**Tetrahydrocortisone**

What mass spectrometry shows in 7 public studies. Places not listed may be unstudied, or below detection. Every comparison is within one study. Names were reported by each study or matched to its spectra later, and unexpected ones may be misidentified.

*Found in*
  urine (Homo sapiens): 2 studies
  feces (Homo sapiens): 1 study
  liver (Mus musculus): 1 study
  feces (Mus musculus): 1 study
  extensor digitorum longus muscle (Mus musculus): 1 study
  soleus muscle (Mus musculus): 1 study
  blood serum (Mus musculus): 1 study
  feces (microbial community with Homo sapiens): 1 study